## PF3D7_0715600 (GTP-binding translation elongation factor tu family protein, putative), Plasmodium falciparum [Q8IBU4]

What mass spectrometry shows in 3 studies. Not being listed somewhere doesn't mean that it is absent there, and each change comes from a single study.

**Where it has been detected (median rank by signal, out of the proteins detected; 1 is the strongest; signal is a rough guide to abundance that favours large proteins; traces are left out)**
  asexual blood stage (Plasmodium falciparum with Homo sapiens); #1700 of 5900 (1 study)
  gametocytes; #2000 of 4300 (1 study)
  cultured cells; #1900 of 3800 (2 studies, 1500 to 2400)